**Gastricsin (PGC), Homo sapiens**

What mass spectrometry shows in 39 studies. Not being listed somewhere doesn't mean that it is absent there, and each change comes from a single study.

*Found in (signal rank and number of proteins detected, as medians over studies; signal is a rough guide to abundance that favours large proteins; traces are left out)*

semen | no. 21 of 1300 (2 studies, 9 to 33)
seminal plasma | no. 25 of 780 (1 study)
sperm | no. 120 of 4000 (7 studies, 52 to 1100)
seminal vesicle | no. 200 of 1800 (1 study)
alveolar type 2 epithelial cells | no. 250 of 2600 (1 study)
bronchoalveolar lavage fluid | no. 460 of 3200 (2 studies, 250 to 670)
VL-17A cells | no. 1100 of 6100 (1 study)
esophagus | no. 1200 of 5800 (3 studies, 1000 to 2000)
HepG2 cells | no. 2900 of 7400 (12 studies, middle half 2400 to 3100)
lung | no. 5900 of 9800 (2 studies, 5200 to 6700)

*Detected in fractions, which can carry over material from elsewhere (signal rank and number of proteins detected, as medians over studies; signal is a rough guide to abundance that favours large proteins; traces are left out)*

seminal plasma, extracellular vesicles | no. 36 of 720 (1 study)
HepG2 cells, culture medium | no. 62 of 1100 (1 study)
bronchoalveolar lavage fluid, depleted of abundant proteins | no. 160 of 720 (1 study)

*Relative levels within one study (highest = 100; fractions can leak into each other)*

HepG2 cells 100, HuH-6 cells 24, Hep3B cells 8
HepG2 cells 100, Huh-6 cells 24, Hep3B cells 8

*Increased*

term vs second trimester gestation — extracellular vesicles isolated from human amniotic fluid — 11-fold (n=6)
Barrett's esophagus vs normal esophagus — esophageal biopsies from humans — 17-fold (n=5)
10 nM R1881 vs ethanol vehicle — human LNCaP cells grown in charcoal-stripped serum medium — quantified only in R1881 (n=3)

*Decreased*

TGF-β1 (2 ng/ml, days 7-13) vs untreated, both at day 13 — primary human alveolar type 2 epithelial cells cultured in decellularized human lung slices (newly synthesized proteins) — 4.1-fold (n=4)
diclofenac plus interleukin-6 vs interleukin-6 alone — human HepG2 hepatoma cells — 1.6-fold (n=3)
diclofenac vs DMSO vehicle — human HepG2 hepatoma cells — 1.7-fold (n=3)
PRMT6 knockout vs none, both in JMJD5 knockout cells — human HepG2 cells — 1.6-fold (n=3)
squamous cell carcinoma vs adenocarcinoma — early-stage non-small cell lung cancer tumours — 1.7-fold (n=32)
large cell carcinoma vs adenocarcinoma — early-stage non-small cell lung cancer tumours — 1.8-fold (n=22)
large cell neuroendocrine carcinoma vs adenocarcinoma — early-stage non-small cell lung cancer tumours — 2.2-fold (n=10)
signet ring carcinoma cells vs non-cancerous epithelial cells — laser-microdissected cells from formalin-fixed prostate tissue of a patient with signet ring cell carcinoma — 10-fold (n=3)
CKD stage 3 vs healthy controls — urine of adult people — 14-fold (n=6)
CKD stage 5 vs healthy controls — urine of adult people — 20-fold (n=6)
100 mM ethanol for 48 h vs untreated — human VL-17A cells (HepG2 derivative overexpressing alcohol dehydrogenase and CYP2E1) — 2.7-fold (n=5)

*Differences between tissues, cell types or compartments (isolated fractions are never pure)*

HepG2 cells vs PH5CH hepatocytes — Homo sapiens — quantified only in HepG2 (n=3)